**Homo sapiens TRAPPC3 (Trafficking protein particle complex subunit 3) [O43617] (entries 1 to 248 of 746)**

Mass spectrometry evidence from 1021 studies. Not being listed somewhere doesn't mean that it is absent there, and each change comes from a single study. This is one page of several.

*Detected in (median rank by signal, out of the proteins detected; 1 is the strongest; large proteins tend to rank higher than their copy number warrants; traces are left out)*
• iPSC-derived dopaminergic neurons — rank 48 of 8800 (1 study)
• HCT-15 cells — rank 540 of 5900 (2 studies, 340 to 730)
• Purkinje cells — rank 440 of 3400 (1 study)
• QBI-293 cells — rank 680 of 7000 (1 study)
• telencephalic organoids — rank 640 of 5900 (1 study)
• mammary xenograft tumor (Homo sapiens with Mus musculus) — rank 820 of 8100 (1 study)
• lymphoma cell lines — rank 890 of 9100 (1 study)
• Flp-In 293 cells — rank 840 of 7700 (1 study)
• pelvis — rank 760 of 5400 (1 study)
• HEK293 Flp-In cells — rank 980 of 8400 (1 study)
• pheochromocytoma cells — rank 670 of 3600 (1 study)
• vertebra — rank 850 of 5700 (1 study)
• pancreas — rank 850 of 5400 (2 studies, 700 to 1000)
• double-positive cells — rank 880 of 5800 (1 study)
• skull — rank 770 of 4200 (2 studies, 580 to 950)
• IMR-90 cells — rank 1100 of 7500 (1 study)
• A2780 cells — rank 1100 of 7300 (3 studies, 760 to 1800)
• placental villi — rank 700 of 3200 (1 study)
• neurons — rank 940 of 5800 (1 study)
• placental villi (Homo sapiens with Zika virus) — rank 710 of 3200 (1 study)
• BLM cells — rank 1100 of 7700 (1 study)
• skin organoid epidermis — rank 1100 of 7100 (1 study)
• H460 cells — rank 1100 of 6500 (1 study)
• LPS141 cells — rank 1100 of 6600 (1 study)
• patient-derived tumoroids — rank 1100 of 6600 (1 study)
• colon goblet cells — rank 1100 of 6800 (1 study)
• jejunal enteroids — rank 1100 of 6700 (1 study)
• prostate cancer organoids — rank 1200 of 7100 (1 study)
• limbal epithelial stem cells — rank 900 of 4100 (1 study)
• iPSC-derived midbrain dopaminergic neurons — rank 1200 of 6800 (2 studies, 1100 to 1300)
• Merkel cell carcinoma xenograft tumor (Homo sapiens with Mus musculus) — rank 1500 of 11000 (1 study)
• intestine — rank 720 of 2600 (1 study)
• cardiac endothelial cells — rank 1300 of 8400 (1 study)
• stem cell-derived islets — rank 980 of 4700 (1 study)
• trigeminal ganglion — rank 680 of 2300 (1 study)
• endothelial colony forming cells — rank 1300 of 8300 (1 study)
• NCI-H1975 cells — rank 1300 of 7900 (1 study)
• SET-2 cells — rank 1100 of 5900 (1 study)
• hepatic progenitor cells — rank 840 of 3400 (1 study)
• SaOS-2 cells — rank 1200 of 7000 (1 study)
• gastric tumor tissue immune cells — rank 600 of 1600 (1 study)
• OVSAHO cells — rank 1100 of 5000 (1 study)
• CaOV3 cells — rank 1100 of 5000 (1 study)
• blood outgrowth endothelial cells — rank 1400 of 8300 (1 study)
• temporal cortex — rank 1100 of 4800 (2 studies)
• liver endothelial cells — rank 1400 of 8400 (1 study)
• kidney endothelial cells — rank 1400 of 8500 (1 study)
• germinal vesicle oocytes — rank 1200 of 6000 (1 study)
• CD8+ T cells — rank 830 of 2900 (1 study)
• lung endothelial cells — rank 1400 of 8500 (1 study)
• iPSC-derived microglia — rank 1200 of 6500 (3 studies, 1100 to 2800)
• pelvis bone marrow — rank 1200 of 5500 (1 study)
• rectal cancer — rank 990 of 4000 (1 study)
• CD4+ CAR-T cells — rank 1100 of 5100 (1 study)
• NT2 cells — rank 1200 of 6100 (2 studies, 1100 to 1400)
• brain endothelial cells — rank 1500 of 8500 (1 study)
• leukemic stem/progenitor cells — rank 1400 of 7800 (1 study)
• ES-2 cells — rank 1100 of 4800 (1 study)
• AGS cells — rank 1200 of 5300 (3 studies, 1100 to 1200)
• cholangiocytes — rank 1400 of 7500 (1 study)
• A431 cells — rank 1300 of 6200 (4 studies, 1100 to 1900)
• IGROV1 cells — rank 1200 of 5200 (1 study)
• KURAMOCHI cells — rank 1200 of 5100 (1 study)
• NCI-H23 cells — rank 1200 of 5400 (2 studies, 590 to 1900)
• SK-MEL-147 cells — rank 1500 of 8000 (1 study)
• NIH:OVCAR-3 cells — rank 1200 of 4900 (1 study)
• CD8+ CAR-T cells — rank 1400 of 6400 (1 study)
• jejunal enterocytes — rank 1300 of 6200 (1 study)
• jejunal mucosa — rank 1400 of 6400 (1 study)
• HEL cells — rank 1300 of 5500 (1 study)
• keratinocytes — rank 1100 of 4000 (5 studies, 950 to 2300)
• NCI-H660 cells — rank 1700 of 9500 (1 study)
• hepatocyte-like cells — rank 990 of 3300 (1 study)
• medulloblastoma tumor — rank 1600 of 8300 (1 study)
• SK-MEL-28 cells — rank 1800 of 11000 (1 study)
• mobilized peripheral blood CD34+ cells — rank 1600 of 8300 (1 study)
• aortic smooth muscle cells — rank 1300 of 5300 (1 study)
• colon organoids — rank 1500 of 7500 (1 study)
• aortic endothelial cells — rank 1400 of 6100 (2 studies, 1300 to 1400)
• H1299 cells — rank 1500 of 7300 (3 studies, 670 to 2100)
• vertebra bone marrow — rank 1300 of 5400 (1 study)
• neural progenitor cells — rank 1500 of 7300 (3 studies, 770 to 3100)
• substantia nigra — rank 1300 of 5000 (2 studies, 990 to 1500)
• macrophages — rank 1100 of 3600 (2 studies, 730 to 1400)
• pancreatic islets — rank 1400 of 5800 (2 studies, 720 to 2000)
• differentiated neural progenitor cells — rank 1400 of 5900 (1 study)
• SK-MEL-2 cells — rank 1500 of 6600 (1 study)
• HFE145 cells — rank 900 of 2400 (1 study)
• Jurkat cells — rank 1500 of 6300 (16 studies, middle half 1200 to 1700)
• sperm — rank 1200 of 4000 (7 studies, 820 to 1400)
• 22Rv1 cells — rank 1300 of 5100 (8 studies, middle half 1200 to 1500)
• HUVEC — rank 1500 of 6500 (5 studies, 1100 to 2000)
• placenta barrier model — rank 1600 of 7000 (1 study)
• HFF-1 cells — rank 1400 of 5400 (3 studies, 1400 to 2800)
• MRC-5 cells (Homo sapiens with Simian adenovirus Y25 with Severe acute respiratory syndrome coronavirus 2) — rank 1500 of 5900 (1 study)
• LX-2 cells — rank 1600 of 7300 (2 studies, 1400 to 1800)
• VCaP cells — rank 1500 of 6300 (2 studies, 1100 to 1900)
• choroid plexus organoids — rank 1500 of 6300 (1 study)
• kidney tubules — rank 1400 of 5000 (1 study)
• OPM-2 cells — rank 1700 of 8100 (1 study)
• AC16 cells — rank 1600 of 6500 (2 studies, 1500 to 1600)
• HT-29 cells — rank 1700 of 7500 (5 studies, 1200 to 3300)
• 2-cell embryo — rank 1500 of 6100 (1 study)
• iPSC-derived neuronal cells — rank 1700 of 7600 (1 study)
• microglia — rank 1700 of 7200 (1 study)
• melanoma — rank 1700 of 7300 (3 studies, 1200 to 1900)
• dentate gyrus — rank 1400 of 4900 (1 study)
• PC-3 cells — rank 1600 of 6600 (8 studies, middle half 1300 to 2400)
• LP-1 cells — rank 1800 of 8100 (1 study)
• HAP1 cells — rank 1700 of 7100 (10 studies, middle half 1200 to 2700)
• OV81.2 cells — rank 1700 of 7200 (1 study)
• Huh1 cells — rank 1600 of 5900 (2 studies, 1300 to 1800)
• transplanted colon organoids — rank 1400 of 4700 (1 study)
• Ewing sarcoma xenograft tumors (Homo sapiens with Mus musculus) — rank 1500 of 5600 (1 study)
• stratum corneum — rank 1200 of 3500 (1 study)
• brainstem — rank 1300 of 4000 (1 study)
• breast tumor — rank 1300 of 4100 (7 studies, 650 to 1700)
• umbilical vein endothelial cells — rank 1500 of 5600 (4 studies, 1100 to 2300)
• HMy2.C1R cells — rank 1800 of 7700 (1 study)
• monocyte-derived macrophages — rank 1400 of 4300 (9 studies, middle half 1200 to 2000)
• H441 cells — rank 1800 of 7600 (3 studies, 970 to 2000)
• teratoma — rank 1200 of 3400 (1 study)
• EBC-1 cells — rank 1500 of 5000 (2 studies, 1000 to 1900)
• exocrine pancreas — rank 1600 of 5800 (2 studies, 1100 to 2100)
• LN-18 cells — rank 990 of 2300 (1 study)
• U2OS cells — rank 1700 of 6500 (14 studies, middle half 1400 to 2100)
• primary hepatocytes — rank 1500 of 5400 (2 studies, 120 to 3000)
• OKF6/TERT1 cells — rank 1400 of 4100 (1 study)
• glioma stem cells — rank 1900 of 8500 (2 studies, 1400 to 2400)
• SK-N-BE(2)-C cells — rank 1500 of 4700 (1 study)
• OECM-1 cells — rank 1700 of 6700 (1 study)
• K562 cells — rank 1600 of 5900 (21 studies, middle half 1300 to 2200)
• HMEC-1 cells — rank 1200 of 3300 (1 study)
• pancreatic neuroendocrine neoplasm — rank 1800 of 7000 (1 study)
• THP-1 macrophages — rank 1500 of 4800 (6 studies, 1200 to 2400)
• 143B cells — rank 1500 of 4500 (1 study)
• MRC-5 cells — rank 1700 of 5900 (1 study)
• HEK293A cells — rank 1400 of 4400 (1 study)
• coronary artery smooth muscle cells — rank 1300 of 3600 (2 studies, 1200 to 1400)
• gastric tumor tissue — rank 840 of 1500 (1 study)
• frontal cortex — rank 1400 of 4100 (3 studies, 1400 to 1800)
• dermal microvascular endothelial cells — rank 1800 of 6700 (2 studies)
• RCC4 cells — rank 1700 of 6300 (1 study)
• NB1 cells — rank 2000 of 8300 (2 studies, 1500 to 2500)
• craniopharyngioma — rank 1600 of 5300 (1 study)
• tumor pericytes — rank 1600 of 5600 (1 study)
• CHME3 cells — rank 1300 of 3800 (1 study)
• pluripotent stem cells — rank 1600 of 5600 (1 study)
• VL-17A cells — rank 1700 of 6100 (1 study)
• white matter — rank 1300 of 3600 (3 studies, 1200 to 2400)
• HBEC3-KT cells — rank 1500 of 4600 (1 study)
• JHOC-5 cells — rank 1800 of 6900 (2 studies, 670 to 3000)
• U-87 MG cells — rank 1900 of 7400 (3 studies, 1300 to 2300)
• MV4-11 cells — rank 1800 of 6300 (6 studies, 1100 to 2600)
• MNT-1 cells — rank 1700 of 5800 (2 studies, 990 to 2400)
• U1 cells (Homo sapiens with Human immunodeficiency virus 1) — rank 1800 of 6400 (1 study)
• cerebral organoids — rank 1700 of 5700 (8 studies, middle half 1300 to 2300)
• HEK293 cells — rank 1700 of 6000 (46 studies, middle half 1400 to 2100)
• RPTEC/TERT1 cells — rank 1300 of 3300 (2 studies, 1200 to 1400)
• BeWo b30 cells — rank 1400 of 4000 (1 study)
• lung tumor — rank 1800 of 6800 (2 studies, 1800 to 1900)
• SQ20B cells — rank 1300 of 3200 (1 study)
• JSQ-3 cells — rank 1300 of 3300 (1 study)
• meninges — rank 1200 of 2800 (2 studies, 750 to 1600)
• kidney tubular epithelial cells — rank 2200 of 9200 (1 study)
• COR-L24 cells — rank 2100 of 8500 (1 study)
• SW480 cells — rank 1900 of 6900 (7 studies, 670 to 2900)
• ChiPS4 cells — rank 1400 of 3900 (1 study)
• bone marrow — rank 1400 of 3800 (2 studies, 1300 to 1600)
• mature monocyte-derived dendritic cells — rank 1400 of 3800 (1 study)
• Expi293F cells — rank 1300 of 3400 (1 study)
• adrenal gland — rank 1700 of 5600 (2 studies, 1400 to 2100)
• HGEK-16 gingival keratinocytes (Homo sapiens with Aggregatibacter actinomycetemcomitans) — rank 1300 of 3300 (1 study)
• blood neutrophils — rank 1400 of 3900 (8 studies, middle half 1200 to 1800)
• Mono-Mac-6 cells — rank 1800 of 6000 (1 study)
• gastric tumor stroma — rank 920 of 1500 (1 study)
• BEAS-2B cells — rank 1700 of 5100 (2 studies, 1400 to 2000)
• skin-derived mast cells — rank 1500 of 4100 (1 study)
• sputum — rank 1200 of 2600 (1 study)
• glioblastoma cells — rank 1900 of 6800 (4 studies, 1000 to 2400)
• induced neurons — rank 2000 of 7000 (4 studies, 1300 to 4200)
• HGEK-16 gingival keratinocytes (Homo sapiens with Aggregatibacter aphrophilus) — rank 1300 of 3300 (1 study)
• OMM2.5 cells — rank 1400 of 3400 (1 study)
• MUTZ-3 cells — rank 1500 of 4200 (1 study)
• MFM223 and MDA-MB-231 cells — rank 2000 of 6900 (1 study)
• QH cells — rank 1400 of 3500 (1 study)
• NCI-H292 cells — rank 1100 of 2000 (1 study)
• SK-OV-3 cells — rank 1600 of 4400 (4 studies, 960 to 2500)
• peripheral blood mononuclear cells — rank 1900 of 6100 (4 studies, 1400 to 2600)
• T cells — rank 1500 of 3700 (5 studies, 900 to 1700)
• Ewing sarcoma cells — rank 2000 of 7300 (1 study)
• carotid atherosclerotic plaque — rank 1600 of 4400 (1 study)
• chronic lymphocytic leukemia cells — rank 1500 of 4000 (2 studies, 1500 to 1600)
• breast — rank 1700 of 5000 (2 studies, 1600 to 1800)
• iPSC-derived midbrain progenitor cells — rank 2000 of 6700 (1 study)
• T24 cells — rank 1600 of 4400 (4 studies, 1300 to 3000)
• honeycomb cyst airway — rank 1400 of 3500 (1 study)
• HEK293T cells — rank 1800 of 5600 (38 studies, middle half 1200 to 2300)
• MCF10A cells — rank 1900 of 6300 (7 studies, 1800 to 2800)
• meningioma — rank 1100 of 2100 (1 study)
• oral squamous cell carcinoma tissue — rank 1000 of 1700 (1 study)
• SKOV3-IP1 cells — rank 1900 of 6300 (1 study)
• Ramos cells — rank 1800 of 5500 (4 studies, 1300 to 2400)
• cerebral cortex — rank 1700 of 4600 (6 studies, 510 to 4300)
• platelets — rank 1400 of 3500 (5 studies, 1000 to 1900)
• NCI-H1650 cells — rank 1400 of 3300 (1 study)
• mature monocyte-derived dendritic cells (Homo sapiens with human herpesvirus 1) — rank 1500 of 3800 (1 study)
• OE19 cells — rank 1400 of 3200 (1 study)
• EGI-1 cells — rank 1900 of 5800 (1 study)
• A549 cells — rank 2000 of 6700 (22 studies, middle half 1600 to 3100)
• MCF7 and T47D cells — rank 2100 of 7400 (1 study)
• RPE1 cells — rank 1800 of 5100 (2 studies, 1600 to 1900)
• colorectal adenoma — rank 1800 of 5200 (2 studies, 1600 to 1900)
• foreskin fibroblasts — rank 2100 of 7200 (1 study)
• mature scar — rank 930 of 1400 (1 study)
• HMC3 cells — rank 2200 of 8100 (2 studies, 1600 to 2900)
• myotubes — rank 1700 of 4800 (1 study)
• gingival fibroblasts (Homo sapiens with Human alphaherpesvirus 1) — rank 1800 of 5200 (1 study)
• cultured cancer cells — rank 2300 of 8300 (1 study)
• coronary artery endothelial cells — rank 1700 of 4800 (2 studies, 1600 to 1800)
• middle temporal gyrus — rank 1400 of 3200 (1 study)
• trophectoderm-like cells — rank 2300 of 8600 (1 study)
• brain microvascular endothelial cells — rank 1700 of 4900 (5 studies, 1400 to 2300)
• sensorimotor cortex — rank 1400 of 3200 (1 study)
• iPSC-derived neural cells — rank 2300 of 8300 (1 study)
• pancreatic stellate cells — rank 1600 of 4200 (1 study)
• MDA-MB-468 cells — rank 1900 of 5600 (5 studies, 1200 to 2200)
• neural stem cells — rank 2300 of 8400 (2 studies, 1800 to 2800)
• articular chondrocytes — rank 2100 of 7200 (1 study)
• lung alveoli — rank 1000 of 1700 (1 study)
• monocyte-derived mature dendritic cells — rank 1600 of 3900 (1 study)
• SKM-1 cells — rank 2000 of 6000 (1 study)
• prostate cancer cells — rank 2300 of 8400 (2 studies, 1400 to 3200)
• SeAx cells — rank 1500 of 3500 (1 study)
• oocytes — rank 1100 of 1900 (1 study)
• ARPE-19 cells — rank 2100 of 6600 (2 studies, 1300 to 2800)
• KGN cells — rank 1600 of 4100 (3 studies, 1300 to 2600)
• MM.1S cells — rank 1900 of 5600 (8 studies, middle half 1800 to 2200)
• blood platelets — rank 1300 of 2600 (4 studies, 990 to 2100)
• MKL-1 cells (Homo sapiens with Merkel cell polyomavirus) — rank 1600 of 3900 (1 study)
• pancreatic ductal adenocarcinoma xenograft (Homo sapiens with Mus musculus) — rank 1300 of 2800 (1 study)
• epidermis — rank 1300 of 2600 (1 study)
• epithelium overlying fibroblastic foci — rank 1300 of 2500 (1 study)
• iPSC-derived macrophages — rank 1700 of 4500 (4 studies, 830 to 2900)
• MD55A3 cells — rank 2300 of 7700 (1 study)
• Panc-1 cells — rank 2100 of 6600 (5 studies, 1400 to 2400)
• HGEK-16 gingival keratinocytes (Homo sapiens with Aggregatibacter aphrophilus with Aggregatibacter actinomycetemcomitans) — rank 1500 of 3300 (1 study)
• MEG-01 cells — rank 2200 of 7300 (2 studies, 1200 to 3200)